**SLC7A1, Cationic amino acid transporter-1, Sus scrofa [A0A8D0SQ10]**

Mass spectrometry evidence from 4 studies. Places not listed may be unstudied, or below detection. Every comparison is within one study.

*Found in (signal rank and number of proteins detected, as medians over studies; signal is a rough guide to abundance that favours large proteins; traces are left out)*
- anterior pituitary cells [no. 1800 of 6400 (1 study)]
- pancreas [no. 1800 of 6500 (2 studies, 760 to 2800)]
- pancreatic ductal organoids [no. 4000 of 8300 (1 study)]